**Lman2, Vesicular integral-membrane protein VIP36 in Mus musculus (entries 1 to 229 of 459)**

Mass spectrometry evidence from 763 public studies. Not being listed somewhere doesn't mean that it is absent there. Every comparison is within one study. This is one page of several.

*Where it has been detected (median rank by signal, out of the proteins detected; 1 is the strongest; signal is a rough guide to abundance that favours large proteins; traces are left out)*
  gonadal adipose tissue — rank 180 of 6400 (1 study)
  hepatoma cells — rank 220 of 8600 (1 study)
  large intestine — rank 200 of 7300 (1 study)
  bone marrow inflammatory monocytes — rank 240 of 6700 (1 study)
  pancreatic epithelial cells — rank 260 of 5400 (1 study)
  pancreatic islets — rank 280 of 5500 (7 studies, 100 to 500)
  intestinal smooth muscle — rank 120 of 960 (1 study)
  ovary — rank 380 of 6900 (2 studies, 260 to 490)
  liver-recruited macrophages — rank 310 of 4600 (1 study)
  intestinal villus — rank 160 of 1000 (1 study)
  small intestine epithelium — rank 330 of 4200 (2 studies, 330 to 340)
  gonadal white adipocytes — rank 450 of 7600 (1 study)
  MIN6 cells — rank 390 of 5600 (2 studies, 160 to 620)
  circle of Willis — rank 330 of 4000 (1 study)
  Th17 cells — rank 300 of 3100 (1 study)
  blood myeloid cells — rank 430 of 6000 (1 study)
  tenocytes — rank 460 of 6200 (1 study)
  hematopoietic progenitor cells — rank 490 of 6600 (1 study)
  MutuDC cells — rank 510 of 6400 (1 study)
  calvaria — rank 430 of 4600 (1 study)
  Hoxb8 progenitor cells — rank 440 of 4800 (1 study)
  pericytes — rank 460 of 5000 (1 study)
  intestinal epithelial cells — rank 560 of 7300 (1 study)
  γδT17 cells — rank 510 of 6100 (1 study)
  sperm — rank 430 of 4200 (3 studies, 160 to 700)
  adipose tissue — rank 540 of 6500 (1 study)
  lineage-negative bone marrow cells — rank 420 of 4000 (1 study)
  forearm bone — rank 540 of 6400 (1 study)
  podocytes — rank 510 of 5500 (2 studies, 160 to 850)
  intestinal crypt (Paneth cell-enriched) — rank 220 of 1000 (1 study)
  glomeruli — rank 690 of 9700 (1 study)
  Hoxb8-derived neutrophils — rank 450 of 3900 (1 study)
  spinal cord macrophages — rank 660 of 8400 (1 study)
  superior mesenteric artery — rank 360 of 2400 (1 study)
  cardiac outflow tract — rank 580 of 6200 (1 study)
  pancreatic cancer cells — rank 620 of 7100 (1 study)
  pancreas — rank 520 of 4800 (4 studies, 480 to 820)
  primary hepatocytes — rank 530 of 4900 (2 studies, 490 to 570)
  small intestine — rank 590 of 6000 (2 studies, 170 to 1000)
  stomach — rank 670 of 7700 (3 studies, 160 to 980)
  thymus — rank 680 of 7800 (3 studies, 670 to 1100)
  leukemia stem cells — rank 600 of 6100 (2 studies, 440 to 770)
  colon epithelium (Mus musculus with Citrobacter rodentium) — rank 620 of 6300 (1 study)
  splenic red pulp macrophages — rank 630 of 6400 (1 study)
  femur — rank 620 of 6200 (1 study)
  kidney tubules — rank 610 of 6100 (2 studies, 590 to 640)
  pelvis — rank 620 of 6100 (1 study)
  lymph node fibroblastic reticular cells — rank 420 of 2800 (1 study)
  Paneth cells (Mus musculus with Salmonella enterica) — rank 550 of 4600 (1 study)
  subcutaneous white adipose tissue — rank 640 of 6100 (3 studies, 170 to 730)
  peritoneal macrophages — rank 680 of 6800 (1 study)
  visceral adipose tissue — rank 650 of 6300 (2 studies, 520 to 790)
  MEF cells — rank 590 of 5100 (1 study)
  urine — rank 210 of 640 (3 studies, 130 to 430)
  colon epithelial cells — rank 570 of 4700 (5 studies, 340 to 960)
  tendon — rank 500 of 3600 (1 study)
  Neuro-2a cells — rank 600 of 5200 (4 studies, 330 to 740)
  oocytes and preimplantation embryos — rank 430 of 2600 (1 study)
  gastric epithelial cells — rank 560 of 4400 (1 study)
  RAW264.7 cells — rank 590 of 4900 (5 studies, 380 to 1200)
  cytotoxic T cells — rank 690 of 6600 (5 studies, 620 to 820)
  lacrimal gland — rank 330 of 1500 (1 study)
  hepatocytes — rank 540 of 3900 (5 studies, 340 to 620)
  BV-2 cells — rank 670 of 6000 (5 studies, 510 to 1200)
  epididymal white adipose tissue — rank 600 of 4800 (5 studies, 430 to 1400)
  forebrain excitatory neurons — rank 600 of 4700 (1 study)
  cultured microglia — rank 740 of 7000 (1 study)
  Paneth cells — rank 620 of 4600 (1 study)
  calvarial osteoblasts — rank 640 of 4800 (1 study)
  cerebrospinal fluid — rank 300 of 1100 (7 studies, 180 to 410)
  granulosa cells — rank 520 of 3200 (1 study)
  bEnd.3 cells — rank 680 of 5300 (2 studies, 610 to 750)
  cortical cultures (Mus musculus with Human alphaherpesvirus 1) — rank 600 of 4100 (1 study)
  kidney glomerulus — rank 880 of 8800 (1 study)
  back skin dermis — rank 410 of 1900 (1 study)
  AML cells — rank 710 of 5600 (1 study)
  inhibitory forebrain neurons — rank 580 of 3800 (1 study)
  MII oocytes — rank 690 of 5200 (3 studies, 450 to 1100)
  jejunum — rank 640 of 4500 (4 studies, 570 to 1200)
  prostate — rank 530 of 3100 (2 studies, 360 to 700)
  lymph node T cells — rank 810 of 7000 (1 study)
  bone marrow — rank 650 of 4400 (4 studies, 210 to 1200)
  Hepa 1-6 cells — rank 760 of 6100 (2 studies, 480 to 1000)
  mast cells — rank 790 of 6600 (1 study)
  amniotic fluid — rank 230 of 530 (1 study)
  round spermatids — rank 780 of 6100 (2 studies, 550 to 1000)
  Ba/F3 cells — rank 700 of 4900 (3 studies, 370 to 740)
  peritoneal mast cells — rank 690 of 4700 (1 study)
  preosteoclasts — rank 760 of 5600 (1 study)
  T cells — rank 730 of 5100 (4 studies, 210 to 1400)
  IMG microglial cells — rank 900 of 7700 (2 studies, 860 to 950)
  alveolar macrophages — rank 670 of 4000 (1 study)
  osteoclasts — rank 620 of 3400 (1 study)
  cortical cultures — rank 690 of 4200 (1 study)
  Hoxb8-derived macrophages — rank 760 of 5100 (2 studies, 570 to 960)
  spleen — rank 850 of 6300 (12 studies, middle half 620 to 1100)
  cortical thymic epithelial cells — rank 580 of 2900 (1 study)
  3T3-L1 adipocytes — rank 590 of 3000 (1 study)
  2-cell embryo — rank 470 of 1800 (2 studies, 440 to 510)
  intestine — rank 850 of 6000 (4 studies, 460 to 2300)
  subcutaneous adipose tissue — rank 870 of 6200 (2 studies, 560 to 1200)
  C2C12 myotubes — rank 670 of 3700 (4 studies, 180 to 910)
  dorsal root ganglion — rank 980 of 7900 (3 studies, 890 to 1100)
  activated B cells — rank 980 of 7800 (2 studies, 860 to 1100)
  testis — rank 800 of 5200 (9 studies, middle half 390 to 1000)
  bone marrow neutrophils — rank 690 of 3700 (4 studies, 310 to 860)
  ileum — rank 700 of 3800 (2 studies, 450 to 950)
  lung neutrophils — rank 720 of 4000 (2 studies, 670 to 760)
  lung fibroblasts — rank 960 of 7100 (1 study)
  germinal vesicle oocytes — rank 700 of 3800 (2 studies, 600 to 800)
  ML-1 cells — rank 950 of 7000 (1 study)
  natural killer cells — rank 780 of 4600 (2 studies, 370 to 1200)
  skin fibroblasts — rank 840 of 5400 (1 study)
  colon (Mus musculus with Citrobacter rodentium) — rank 790 of 4700 (1 study)
  ascites — rank 440 of 1500 (2 studies, 420 to 460)
  pluripotent stem cells — rank 970 of 7000 (1 study)
  macrophages — rank 860 of 5500 (2 studies, 370 to 1300)
  cerebral microvessels — rank 560 of 2300 (1 study)
  LM3 cells — rank 900 of 5800 (1 study)
  liver endothelial cells — rank 760 of 4100 (1 study)
  aorta — rank 760 of 4000 (4 studies, 660 to 870)
  nucleus pulposus — rank 800 of 4300 (1 study)
  liver — rank 840 of 4800 (91 studies, middle half 640 to 990)
  embryonic fibroblasts — rank 850 of 4800 (26 studies, middle half 610 to 1100)
  spleen B cells — rank 940 of 5900 (2 studies, 930 to 960)
  gonadal white adipose tissue — rank 400 of 1000 (1 study)
  Hoxb8-FL cells — rank 630 of 2600 (1 study)
  late 2-cell embryo — rank 900 of 5200 (2 studies, 680 to 1100)
  metaphase II oocytes — rank 500 of 1600 (1 study)
  muscle stem cells — rank 960 of 5900 (2 studies, 730 to 1200)
  1-cell embryo — rank 560 of 2000 (2 studies, 490 to 630)
  RAW264.7 cells (Mus musculus with Streptococcus suis) — rank 670 of 2800 (1 study)
  colon — rank 740 of 3400 (11 studies, middle half 540 to 920)
  glomerular endothelial cells — rank 800 of 4000 (1 study)
  intestinal organoids — rank 860 of 4600 (3 studies, 860 to 1200)
  proximal colon — rank 990 of 5900 (1 study)
  spermatocytes — rank 1100 of 7000 (1 study)
  spinal cord stem cell cultures — rank 910 of 4900 (1 study)
  kidney — rank 930 of 5100 (26 studies, middle half 690 to 1100)
  cardiomyocytes — rank 820 of 3900 (2 studies, 550 to 1100)
  NIH-3T3 cells — rank 920 of 4900 (7 studies, 540 to 3500)
  bone marrow monocytes — rank 840 of 4100 (1 study)
  T-cell blasts — rank 850 of 4100 (1 study)
  thoracic aorta — rank 1200 of 7900 (1 study)
  B16-F10 cells — rank 1200 of 7400 (1 study)
  glomerulus — rank 860 of 4100 (4 studies, 640 to 1200)
  distal colon — rank 1000 of 6000 (1 study)
  microglia — rank 1000 of 5600 (10 studies, middle half 800 to 1200)
  right atrium — rank 1000 of 5500 (2 studies, 570 to 1500)
  immortalized macrophages — rank 970 of 4900 (1 study)
  late 1-cell embryo — rank 1000 of 5200 (2 studies, 680 to 1300)
  peritoneal exudate cells — rank 950 of 4700 (1 study)
  left atrium — rank 1000 of 5300 (2 studies, 570 to 1400)
  4-cell embryo — rank 570 of 1700 (4 studies, 500 to 1000)
  Y1 cells — rank 810 of 3400 (1 study)
  embryo — rank 1000 of 5400 (2 studies, 680 to 1400)
  CD8+ T cells — rank 1100 of 6500 (14 studies, middle half 870 to 1400)
  diaphragm — rank 1100 of 6100 (1 study)
  saliva — rank 730 of 2700 (1 study)
  EpH4 cells — rank 600 of 1800 (1 study)
  full-grown oocytes — rank 800 of 3200 (2 studies, 760 to 840)
  pancreatic ductal adenocarcinoma xenograft (Homo sapiens with Mus musculus) — rank 750 of 2800 (1 study)
  cornea — rank 480 of 1100 (1 study)
  bone marrow-derived dendritic cells — rank 770 of 2900 (2 studies, 670 to 860)
  oocytes — rank 870 of 3600 (4 studies, 510 to 2100)
  right ventricle — rank 1000 of 4900 (3 studies, 560 to 1700)
  AML12 cells — rank 920 of 4100 (3 studies, 880 to 1900)
  submandibular gland — rank 900 of 3900 (1 study)
  brown adipose tissue — rank 950 of 4300 (11 studies, middle half 860 to 1100)
  BMA3.1A7 cells — rank 1100 of 5500 (1 study)
  bone marrow-derived macrophages — rank 950 of 4300 (12 studies, middle half 800 to 1200)
  KP-1 cells — rank 870 of 3600 (1 study)
  blood progenitor cells — rank 1300 of 8300 (1 study)
  skin — rank 760 of 2700 (3 studies, 630 to 880)
  Purkinje cells — rank 750 of 2600 (1 study)
  blood basophils — rank 890 of 3700 (1 study)
  pulmonary artery smooth muscle cells — rank 690 of 2200 (1 study)
  B16 cells — rank 1100 of 5600 (1 study)
  C2C12 cells — rank 1200 of 6100 (2 studies, 760 to 1500)
  small cell lung cancer cells — rank 1100 of 5700 (1 study)
  ear dermis — rank 660 of 2000 (1 study)
  Th2 cells — rank 1300 of 7200 (2 studies, 800 to 1700)
  trachea — rank 540 of 1300 (1 study)
  head — rank 1200 of 5800 (1 study)
  brain endothelial cells — rank 1000 of 4300 (5 studies, 610 to 1600)
  anterior presomitic mesoderm — rank 1300 of 7500 (1 study)
  immortalized bone marrow-derived macrophages — rank 1100 of 5100 (3 studies, 670 to 1900)
  marginal zone B cells — rank 1100 of 4900 (1 study)
  splenic marginal zone B cells — rank 1100 of 4900 (1 study)
  naive CD4+ T cells — rank 970 of 3800 (3 studies, 970 to 1500)
  tail tendon — rank 760 of 2300 (1 study)
  cancer-associated fibroblasts — rank 1200 of 5500 (1 study)
  primary myoblasts — rank 1100 of 5000 (2 studies, 650 to 1600)
  synovial fluid cells — rank 880 of 3100 (1 study)
  somites — rank 1400 of 7500 (1 study)
  sciatic nerve — rank 1300 of 6700 (4 studies, 900 to 1700)
  activated CD4+ T cells — rank 1100 of 4600 (2 studies, 1000 to 1100)
  cecum — rank 1000 of 4200 (1 study)
  lung — rank 1100 of 5000 (21 studies, middle half 670 to 1500)
  pancreatic cancer organoids — rank 1100 of 5100 (1 study)
  LLC cells — rank 1200 of 5500 (1 study)
  left ventricle — rank 1100 of 4800 (5 studies, 570 to 1800)
  KPK cells — rank 980 of 3700 (1 study)
  liver sinusoidal endothelial cells — rank 1300 of 6500 (1 study)
  sublingual gland — rank 1000 of 3900 (1 study)
  bone marrow pro/pre-B cells — rank 1100 of 4200 (1 study)
  CLU177 cells — rank 1000 of 4100 (1 study)
  8-cell embryo — rank 710 of 1900 (4 studies, 550 to 1400)
  primary neurons — rank 1600 of 9200 (1 study)
  mesangial cells — rank 970 of 3500 (1 study)
  GT1-7 cells — rank 1000 of 3700 (1 study)
  morula — rank 810 of 2400 (4 studies, 540 to 1600)
  spinal cord neural stem cells — rank 1200 of 5400 (1 study)
  CD4+ T cells — rank 1300 of 6100 (9 studies, middle half 1000 to 1500)
  blood plasma — rank 590 of 1200 (4 studies, 410 to 770)
  J774A.1 cells — rank 1300 of 5900 (1 study)
  skeletal muscle — rank 1000 of 3600 (13 studies, middle half 830 to 1500)
  embryonic stem cells — rank 1200 of 5000 (23 studies, middle half 930 to 1500)
  neural stem cells — rank 1100 of 4000 (3 studies, 860 to 1100)
  astrocytes — rank 1400 of 6800 (2 studies, 720 to 2100)
  lung adenocarcinoma cells — rank 1300 of 5500 (1 study)
  gastruloids — rank 1200 of 5000 (1 study)
  neuroblastoma tumor — rank 1600 of 8200 (2 studies, 1000 to 2100)
  back skin — rank 1000 of 3600 (1 study)
  posterior presomitic mesoderm — rank 1500 of 7400 (1 study)
  bone marrow-derived dendritic cells (Mus musculus with Murine coronavirus) — rank 880 of 2600 (1 study)
  fibroblasts — rank 1400 of 6400 (2 studies, 810 to 2000)
  cerebellum — rank 1400 of 6000 (7 studies, 1200 to 2400)
  embryonic cerebral cortex — rank 1400 of 6200 (2 studies, 890 to 1900)